## PA14_50880 Probable outer membrane protein in Pseudomonas aeruginosa

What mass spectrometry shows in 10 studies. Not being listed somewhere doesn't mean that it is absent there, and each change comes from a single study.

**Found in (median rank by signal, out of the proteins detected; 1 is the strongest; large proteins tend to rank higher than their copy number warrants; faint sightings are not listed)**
- cultured cells — #360 of 2500 (8 studies, middle half 240 to 920)

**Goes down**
- SsoPox W263I lactonase vs inactive SsoPox 5A8 — Pseudomonas aeruginosa PA14 cultures — 4.2-fold (n=4)
- SsoPox W263I plus GcL lactonases vs inactive SsoPox 5A8 — Pseudomonas aeruginosa PA14 cultures — 3.1-fold (n=4)
- nutrient-replete growth vs 48 h nitrogen starvation — Pseudomonas aeruginosa UCBPP-PA14 cells in MOPS minimal medium — 16-fold (n=4)
- 3 h vs 1 h of growth — Pseudomonas aeruginosa PA14 liquid cultures — 2.8-fold (n=4)